# Bacillus subtilis Cyclic di-AMP synthase CdaA (cdaA)

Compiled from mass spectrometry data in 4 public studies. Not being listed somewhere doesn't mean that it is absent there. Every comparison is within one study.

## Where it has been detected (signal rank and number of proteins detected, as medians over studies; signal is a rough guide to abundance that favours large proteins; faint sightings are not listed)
- spores; no. 860 of 1800 (1 study)
- cultured cells; no. 1000 of 1900 (2 studies, 900 to 1100)

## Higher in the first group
- 20 h vs 8 h of biofilm growth, in pellicle biofilm of Bacillus subtilis NCIB 3610: 1.6x (n=3)

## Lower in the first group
- stressosome component deletion vs wild type, untreated, in Bacillus subtilis PY79 cells with clean deletion of rsbRA-rsbS and all other stressosome components vs Bacillus subtilis PY79 wild-type cells: 1.6x (n=3)